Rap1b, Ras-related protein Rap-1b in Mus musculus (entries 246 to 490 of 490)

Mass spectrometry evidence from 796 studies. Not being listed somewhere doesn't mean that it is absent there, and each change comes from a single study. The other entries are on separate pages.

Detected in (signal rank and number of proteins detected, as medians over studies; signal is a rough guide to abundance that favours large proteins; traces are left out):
blood basophils [rank 1300 of 3700 (1 study)]
ML-1 cells [rank 1800 of 7000 (1 study)]
femur [rank 1300 of 3700 (2 studies, 380 to 2200)]
abscess interface (Mus musculus with Staphylococcus aureus) [rank 1000 of 2200 (1 study)]
skeletal muscle [rank 1300 of 3500 (14 studies, middle half 870 to 1700)]
forearm bone [rank 1700 of 6400 (1 study)]
peripheral nerve [rank 1200 of 2900 (1 study)]
kidney medullary cells [rank 1400 of 4200 (1 study)]
triceps brachii muscle [rank 970 of 2000 (1 study)]
lymph node fibroblastic reticular cells [rank 1100 of 2800 (1 study)]
spinal cord [rank 1200 of 3300 (4 studies, 230 to 1500)]
muscle stem cells [rank 1700 of 5900 (2 studies, 990 to 2300)]
frontal cortex [rank 1200 of 2800 (2 studies, 200 to 2100)]
small cell lung cancer cells [rank 1700 of 5700 (1 study)]
left ventricle [rank 1500 of 4900 (4 studies, 800 to 1900)]
muscle [rank 1300 of 3500 (2 studies, 490 to 2100)]
pancreatic cancer organoids [rank 1600 of 5100 (1 study)]
embryo [rank 1600 of 5400 (2 studies, 870 to 2400)]
cerebellum [rank 1600 of 5500 (7 studies, 180 to 3100)]
calvaria [rank 1500 of 4600 (1 study)]
blood plasma [rank 770 of 1200 (2 studies, 640 to 900)]
bone marrow pro/pre-B cells [rank 1400 of 4200 (1 study)]
lens fiber cells [rank 1100 of 2300 (1 study)]
soleus muscle [rank 1500 of 4500 (6 studies, 760 to 2500)]
CLU177 cells [rank 1500 of 4100 (1 study)]
kidney tubules [rank 1800 of 6100 (2 studies, 1700 to 1900)]
prefrontal cortex [rank 1700 of 5600 (4 studies, 810 to 2100)]
MII oocytes [rank 1700 of 5200 (3 studies, 870 to 1800)]
colon epithelial cells [rank 1600 of 4700 (5 studies, 360 to 2200)]
paw skin [rank 2000 of 6900 (2 studies, 1100 to 2900)]
olfactory bulb [rank 1400 of 3200 (2 studies, 1100 to 1600)]
GT1-7 cells [rank 1500 of 3700 (1 study)]
hepatocytes [rank 1700 of 5300 (4 studies, 310 to 2600)]
late 1-cell embryo [rank 1800 of 5200 (2 studies, 1700 to 1800)]
kidney abscess (Mus musculus with Staphylococcus aureus) [rank 1100 of 2100 (1 study)]
mast cells [rank 2000 of 6600 (1 study)]
flexor digitorum brevis muscle [rank 1000 of 1700 (1 study)]
round spermatids [rank 1900 of 6100 (2 studies, 1800 to 2100)]
ventral tegmental area [rank 1400 of 3200 (1 study)]
pelvis [rank 2000 of 6100 (1 study)]
lung fibroblasts [rank 2300 of 7100 (1 study)]
urine [rank 1200 of 2000 (1 study)]
cortical neurons (Mus musculus with West Nile virus) [rank 1900 of 4800 (1 study)]
tibialis anterior muscle [rank 1400 of 2500 (2 studies, 1200 to 1600)]
embryo head [rank 2500 of 7400 (1 study)]
colon epithelium (Mus musculus with Citrobacter rodentium) [rank 2400 of 6300 (1 study)]
blood progenitor cells [rank 2700 of 8300 (1 study)]
BMA3.1A7 cells [rank 2300 of 5500 (1 study)]
Purkinje cells [rank 1600 of 2600 (1 study)]
podocytes [rank 2300 of 5500 (2 studies, 1300 to 3300)]
head [rank 2400 of 5800 (1 study)]
thalamus [rank 2300 of 5200 (2 studies, 330 to 4300)]
C2C12 myotubes [rank 2000 of 3800 (3 studies, 660 to 2200)]
forepaw [rank 2000 of 3500 (1 study)]
Hoxb8-FL cells [rank 1800 of 2600 (1 study)]
alveolar type 2 cells [rank 2200 of 3700 (1 study)]
sperm [rank 2400 of 4200 (3 studies, 690 to 2600)]
pancreatic epithelial cells [rank 2700 of 5400 (1 study)]
back skin [rank 2500 of 3600 (1 study)]
Th17 cells [rank 2800 of 4600 (2 studies, 1600 to 4000)]
N9 microglia [rank 3300 of 6300 (1 study)]
NSC-34 cells [rank 3400 of 6300 (1 study)]
MEF cells [rank 3200 of 5100 (1 study)]
MH22a cells [rank 3700 of 6300 (1 study)]
cortical astrocytes [rank 3800 of 6500 (1 study)]

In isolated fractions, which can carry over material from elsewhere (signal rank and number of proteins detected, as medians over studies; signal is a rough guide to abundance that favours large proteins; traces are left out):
T cells, extracellular vesicles [rank 11 of 620 (1 study)]
T-cell blasts, exosomes [rank 40 of 3100 (1 study)]
T-cell blasts, T-cell immunological synaptosomes [rank 45 of 3300 (1 study)]
4T1 cells, small extracellular vesicles [rank 46 of 3300 (2 studies, 18 to 75)]
cytotoxic T cells, extracellular vesicles [rank 28 of 1100 (2 studies, 15 to 42)]
C2C12 cells, extracellular vesicles [rank 25 of 540 (1 study)]
bone marrow, membranes [rank 100 of 8500 (1 study)]
lung, extracellular vesicles [rank 60 of 2600 (1 study)]
splenic dendritic cells, plasma membrane [rank 45 of 1400 (1 study)]
blood serum, extracellular vesicles (Mus musculus with Leishmania infantum) [rank 22 of 280 (1 study)]
Melan-A cells, extracellular vesicles [rank 42 of 830 (1 study)]
67NR cells, extracellular vesicles [rank 37 of 510 (1 study)]
brain endothelial cells, extracellular vesicles [rank 130 of 4900 (1 study)]
HCA1 hepatocellular carcinoma cells, extracellular vesicles [rank 43 of 560 (1 study)]
RAW264.7 cells, phagosomes [rank 110 of 2800 (1 study)]
K7M2 cells, extracellular vesicles [rank 54 of 700 (1 study)]
cultured cancer cell lines, extracellular vesicles [rank 76 of 1400 (1 study)]
RAW264.7 osteoclast-like cells, extracellular vesicles [rank 56 of 610 (1 study)]
brain microvessels, microvascular fragments [rank 260 of 9100 (1 study)]
C2C12 cells, nucleus [rank 200 of 5800 (1 study)]
spleen, integral membranes [rank 130 of 2200 (1 study)]
MIN6 cells, extracellular vesicles [rank 92 of 1100 (1 study)]
C2C12 cells, cytoplasm [rank 240 of 6900 (1 study)]
tail tendon, soluble fraction [rank 150 of 2600 (1 study)]
hippocampus, P2 membrane fraction [rank 170 of 2900 (1 study)]
GT1-7 cells, mitochondria [rank 200 of 3400 (1 study)]
RAW264.7 cells, exosomes [rank 100 of 790 (1 study)]
blood serum, chylomicrons [rank 64 of 320 (1 study)]
MH-S cells, extracellular vesicles [rank 240 of 4300 (1 study)]
B16-F1R2 cells, extracellular vesicles [rank 140 of 1500 (1 study)]
pancreatic ductal adenocarcinoma cells, integrin adhesion complexes [rank 75 of 420 (1 study)]
cerebral cortex, synaptosomes [rank 310 of 6400 (2 studies, 290 to 320)]
bone marrow-derived macrophages, extracellular vesicles [rank 110 of 830 (1 study)]
induced regulatory T cells, cell surface [rank 190 of 2400 (1 study)]
E0771 LM2 cells, plasma membrane [rank 230 of 3300 (1 study)]
blood serum, LDL [rank 81 of 400 (1 study)]
4T1 cells, microvesicles [rank 88 of 460 (1 study)]
4T1 cells, big extracellular vesicles [rank 110 of 620 (1 study)]
tail tendon, high salt/SDS extract [rank 150 of 1100 (1 study)]
gonadal white adipocytes, culture medium [rank 370 of 6900 (1 study)]
B16-F1 cells, extracellular vesicles [rank 170 of 1500 (1 study)]
hippocampus, synaptosomes [rank 290 of 3900 (4 studies, 230 to 580)]
lung, nuclear extract [rank 400 of 7400 (1 study)]
brain, extracellular vesicles [rank 210 of 2100 (3 studies, 180 to 480)]
B16-F10 cells, extracellular vesicles [rank 180 of 1400 (2 studies, 130 to 220)]
3T3-J2 fibroblasts, culture medium [rank 160 of 1100 (1 study)]
blood plasma, extracellular vesicles [rank 170 of 1200 (2 studies, 49 to 280)]
small intestinal epithelial cells, membranes [rank 390 of 6400 (1 study)]
lung, integral membranes [rank 230 of 2200 (1 study)]
dental epithelium, cytoplasm [rank 150 of 790 (1 study)]
splenic dendritic cells, intracellular compartment [rank 200 of 1500 (1 study)]
J774 macrophages, light membranes [rank 290 of 3100 (1 study)]
hippocampus, cytosol [rank 470 of 7800 (1 study)]
cortical neurons, membranes [rank 240 of 1900 (1 study)]
dental epithelium, nucleus [rank 260 of 2000 (1 study)]
cerebral cortex, cytosol [rank 560 of 8200 (1 study)]
urinary bladder, integral membranes [rank 270 of 1800 (1 study)]
embryonic fibroblasts, membranes [rank 390 of 3700 (1 study)]
blood serum, depleted of abundant proteins [rank 180 of 760 (2 studies, 130 to 230)]
striatum, synaptosomes [rank 590 of 7800 (1 study)]
bone marrow, cytoplasm [rank 590 of 7300 (1 study)]
striatum, synaptic membranes [rank 360 of 2700 (2 studies, 260 to 460)]
dermal microvascular endothelial cells, extracellular vesicles [rank 410 of 3300 (1 study)]
intestine, integral membranes [rank 320 of 1900 (1 study)]
hepatic stellate cells, membranes [rank 470 of 3900 (1 study)]
mesothelial cells, membranes [rank 580 of 6000 (1 study)]
kidney, integral membranes [rank 320 of 1700 (1 study)]
heart, mitochondria [rank 320 of 1600 (4 studies, 200 to 740)]
brain, mitochondria [rank 410 of 2500 (2 studies, 350 to 480)]
4T1 cells, extracellular vesicles [rank 300 of 1100 (1 study)]
heart, integral membranes [rank 300 of 1100 (1 study)]
forebrain, integral membranes [rank 410 of 1900 (1 study)]
cerebellar neurons, axons [rank 320 of 1100 (1 study)]
cortical neurons, axons [rank 320 of 1100 (1 study)]
embryonic stem cells, nucleus [rank 790 of 6700 (1 study)]
cerebellum, synaptic membranes [rank 540 of 3000 (1 study)]
brain, synaptoneurosomes [rank 640 of 4300 (1 study)]
brain, synaptosomes [rank 420 of 1800 (1 study)]
brain, membranes [rank 610 of 3700 (2 studies, 350 to 870)]
SCLC cells, extracellular vesicles [rank 490 of 2300 (1 study)]
hippocampus, synaptic membranes [rank 560 of 2900 (1 study)]
cerebral cortex, synaptoneurosomes [rank 800 of 5500 (2 studies, 470 to 1100)]
brain endothelial cells, culture medium [rank 500 of 2000 (1 study)]
heart, membranes [rank 690 of 3800 (2 studies, 170 to 1200)]
iKras PDAC cells, OOPS organic phase [rank 620 of 2600 (1 study)]
striatum synaptosomes, synaptosomes [rank 600 of 2500 (1 study)]
pancreas, soluble fraction [rank 770 of 4000 (1 study)]
GT1-7 cells, light organelle pellet [rank 730 of 3500 (1 study)]
astrocytes, culture medium [rank 730 of 3400 (1 study)]
embryonic fibroblasts, chromatin gradient fraction 4 [rank 570 of 1900 (1 study)]
prefrontal cortex, synaptic membranes [rank 740 of 3100 (1 study)]
stem cells, chromatin [rank 910 of 4600 (1 study)]
embryonic stem cells, mitotic chromosomes [rank 760 of 3100 (1 study)]
liver, membranes [rank 810 of 3500 (1 study)]
frontal cortex, synaptosomes [rank 760 of 3000 (1 study)]
gastrocnemius muscle, soluble fraction [rank 970 of 4300 (1 study)]
embryonic stem cells, cytosol [rank 930 of 3300 (1 study)]
cortical neuron neurites, neurites [rank 1100 of 4500 (1 study)]
pluripotent stem cells, chromatin [rank 1400 of 5600 (1 study)]
bone marrow neutrophils, neutrophil extracellular traps (Mus musculus with SFTS virus) [rank 1200 of 4200 (1 study)]
inferior colliculus, synaptosome-enriched P2 fraction [rank 1400 of 4700 (1 study)]
bone marrow neutrophils, neutrophil extracellular traps [rank 1400 of 4600 (1 study)]
small intestinal epithelial cells, cytosol [rank 1500 of 4900 (1 study)]
liver, nuclear extract [rank 1700 of 6500 (1 study)]
kidney, nuclear extract [rank 1800 of 7200 (1 study)]
embryonic stem cells, chromatin [rank 2300 of 7900 (1 study)]

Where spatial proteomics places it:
plasma membrane [cortical neurons, liver, E14TG2a cells]

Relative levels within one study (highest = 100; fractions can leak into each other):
lung 100, heart 65, spleen 58, telencephalon 52, down to cerebellum 43
lung 100, spleen 24, thymus 18, kidney 3
late 2-cell embryo 100, 4-cell embryo 99, late 1-cell embryo 75, 8-cell embryo 68, down to blastocyst 35
tendon 100, muscle-tendon junction 38, skeletal muscle 20
cultured microglia 100, microglia 58, BV-2 cells 24
kidney 100, brain 91, liver 56
lung 100, stomach 44, spleen 43, bone marrow 41, down to small intestine 9
sciatic nerve 100, dorsal root ganglion 61, paw skin 44, dorsal spinal cord 35
fractions of 4T1 cells: small extracellular vesicles 100, large extracellular vesicles 57, blebbisomes 44, 2800 g pellet 35, down to motile vesicles 31

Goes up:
aorta segments of adult male Ldlr-/- mice | angiotensin II infusion vs saline | 2.1-fold (n=48)
B cells purified from lymph nodes of adult C57BL/6 mice | anti-IgM (40 h) vs naive | 1.5-fold (n=3)
brown adipose tissue of mice | 12 weeks high-fat diet vs chow diet, in wild type | 1.6-fold (n=4)
EpCAM+ colonic epithelial cells sorted from distal colon of C57BL/6 mice | wild-type C. rodentium-attached cells (6 dpi) vs uninfected | 1.3-fold (n=3)
EpCAM+ colonic epithelial cells sorted from distal colon of C57BL/6 mice | C. rodentium-attached vs non-attached cells, wild-type infection at 6 dpi | 1.6-fold (n=3)
cultured mouse cells with mutant ZNG1 vs cultured mouse cells with wild-type ZNG1 | ZNG1 mutant vs wild type, both with Beng50 | 1.6-fold (n=4)
mouse embryonic fibroblasts and early iPSC colonies during reprogramming with Yamanaka factors | CYLD-deficient vs wild-type, day 3 of reprogramming | 1.7-fold (n=3)
neutrophils differentiated from mouse Hoxb8 cells for 4 days vs mouse Hoxb8 cell-derived progenitors, before differentiation | day 4 neutrophils vs day 0 progenitors, control cells | 3.5-fold (n=3)
left ventricle of adult mice | high-fat diet, L-NAME and chronic hypoxia vs standard chow diet | 1.6-fold (n=5)
liver of BALB/c nude mice | SEKI melanoma xenograft cachexia vs tumour-free controls, females | 1.3-fold (n=2)
liver of BALB/c nude mice | SEKI melanoma xenograft cachexia vs tumour-free controls, males | 1.3-fold (n=2)
liver of LAP-tTA/tetO-MYC mice | MYC-driven hepatocellular carcinoma (MYC on) vs normal liver (MYC off) | 2.4-fold (n=9)
cytoplasmic fraction of livers from 3-month-old C57BL/6 mice | hepatocyte-specific Atg7 knockout vs control | 2-fold
macrophages differentiated in culture from mouse Hoxb8 progenitors with M-CSF | LPS (100 ng/ml, 24 h) vs untrained | 1.6-fold (n=4)
macrophages differentiated in culture from mouse Hoxb8 progenitors with M-CSF | poly(I:C) (10 µg/ml, 24 h) vs untrained | 1.9-fold (n=4)
cultured primary mouse mast cells | IgE and IL-4 vs untreated | 1.8-fold (n=4)
cultured primary mouse mast cells | IL-4 and IL-33 vs untreated | 1.8-fold (n=4)
cultured primary mouse mast cells | IgE, IL-4 and IL-33 vs untreated | 1.8-fold (n=4)
matrix vesicles isolated from extracellular matrix of MC3T3-E1 mouse osteoblast cultures | day 21 vs day 7 of osteogenic differentiation | 1.7-fold (n=3)
mouse NIH-3T3 fibroblasts | valinomycin vs vehicle | quantified only in Valinomycin (n=3)
phagosomes isolated from RAW264.7 mouse macrophages | IFN-γ activation vs resting | 2.3-fold (n=3)
RAW264.7-Dox-Cas9 mouse macrophage cells with Cas9 induced by doxycycline | LPS vs untreated, in ROSA control knockout cells | 2-fold (n=3)
right ventricle of mice | Pkp2 conditional knockout vs control | 1.3-fold (n=5)
back skin of adult mice | imiquimod with vehicle gel vs vehicle gel only | 1.6-fold (n=6)
spleen of C57BL/6J mice | 4 weeks vs 1 week of age | 1.7-fold (n=10)
tears of adult male mice | corneal abrasion (18 h) vs basal, in Pax6+/- mutant mice | 2-fold (n=5)
testis of 11-month-old male mice | human aromatase overexpression (AROM+) vs wild type | 1.8-fold (n=3)
testis of six-week-old male C57 mice | NHWD870 (4 mg/kg, 3 weeks) vs untreated | 1.5-fold (n=3)
in vitro differentiated Th17 T cells from mouse | Stat3 S727 mutant vs wild type | 1.6-fold (n=4)

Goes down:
conditioned medium of lethally irradiated mouse 3T3-J2 fibroblast feeder cells | low-quality vs standard-quality feeder layer, medium at 6 h | 1.8-fold (n=3)
conditioned medium of lethally irradiated mouse 3T3-J2 fibroblast feeder cells | low-quality vs standard-quality feeder layer, medium at 16 h | 1.8-fold (n=3)
blood plasma of C57BL/6 (Black) mice | 5 days after Trypanosoma brucei brucei infection vs before infection, in control Black mice | 5.7-fold (n=4)
serum of mice | H. pylori gavage (4 weeks) vs water gavage | 2-fold (n=6)
CD8+ T cells from wild-type mice | CD3/CD28 stimulation for 48 h vs not stimulated, Foxk1 knockout | 1.6-fold (n=4)
hippocampus of adult mice | type 2 diabetes (DMSO vehicle) vs healthy control | 1.6-fold (n=4)
extracellular vesicles from J774 mouse macrophage cultures | Coxiella burnetii infection vs uninfected | 2-fold
CD11b-positive microglia isolated from cerebrum of mice | APP NL-G-F knock-in vs wild type, 12 months old | 2-fold (n=3)
oocytes isolated from mouse ovaries | postnatal day 5 vs day 2 | 1.6-fold (n=6)
primary hepatocytes isolated from liver of adult male C57BL/6NTac mice and 2D-cultured vs liver of adult male C57BL/6NTac mice | 24 h 2D culture of primary hepatocytes vs whole liver | quantified only in Liver (n=8)
24 h urine collections from adult LRP2(fl/fl);apoE-Cre mice | proximal tubule megalin deletion vs Cre-negative control, before cardiac arrest and CPR | 4.3-fold (n=2)

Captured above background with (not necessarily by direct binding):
streptavidin pull-downs of V5-FZD4-BioID from mouse bEnd.3 brain endothelial cells vs streptavidin pull-downs of GFP-BioID from mouse bEnd.3 brain endothelial cells | FZD4-BioID pull-down vs GFP-BioID pull-down | 2.9-fold (n=2)
biotin-labeled proteins enriched from mouse cerebellum after in vivo photo-proximity labeling with labeling reagent 2 | Nb381-DBF (GRID2-targeted) vs MBF-COOH photosensitizer | 2.4-fold (n=2)

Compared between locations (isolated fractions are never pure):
extracellular vesicles from mouse 4T1 breast cancer cells | MoVes vs small EVs | 2.9-fold lower (n=3)
extracellular vesicles from mouse 4T1 breast cancer cells | MoVes vs large EVs | 2.2-fold lower (n=3)
Mus musculus | brain capillary fraction vs whole brain lysate | 2.1-fold lower (n=4)
Mus musculus | isolated brain endothelial cells vs full brain tissue | 3.6-fold higher (n=4)
Mus musculus | GFP-positive interneurons vs GFP-negative cells, both from sham mice | 2.8-fold lower (n=6)
Mus musculus | GFP-positive interneurons vs GFP-negative cells, both sham | 2-fold lower (n=6)
Mus musculus | cTECs vs mTECs | 1.3-fold higher (n=3)
Mus musculus | dorsal spinal cord vs dorsal root ganglia | 1.7-fold lower (n=6)
Mus musculus | liver vs brain | 1.6-fold lower (n=2)
Mus musculus | lung vs kidney | 25-fold higher (n=3)
Mus musculus membranes | lung vs liver | 4.9-fold higher (n=3)
Mus musculus nuclear extract | lung vs liver, ZT7 | 17-fold higher (n=3)
Mus musculus nuclear extract | lung vs liver, ZT10 | 4-fold higher (n=3)
Mus musculus | preCFU-E vs preMegE, both wild type | 1.9-fold lower (n=3)
heart tissue of mice | right atrium vs right ventricle | 1.7-fold higher (n=3)
Mus musculus | epithelial cell-enriched fraction vs whole jejunum tissue | 1.7-fold lower (n=9)
Mus musculus T-cell blasts | TIS vs parental cell lysate | 24-fold higher (n=3)
Mus musculus T-cell blasts | exosomes vs parental cell lysate | 29-fold higher (n=3)
Mus musculus T-cell blasts | TIS vs parental cell lysate | 35-fold higher (n=3)
Mus musculus T-cell blasts | exosomes vs parental cell lysate | 16-fold higher (n=3)
soleus muscle of mice, dissected into parts | tendon vs central muscle | 4.3-fold higher (n=4)
soleus muscle of mice, dissected into parts | tendon vs muscle-tendon junction | 2.3-fold higher (n=4)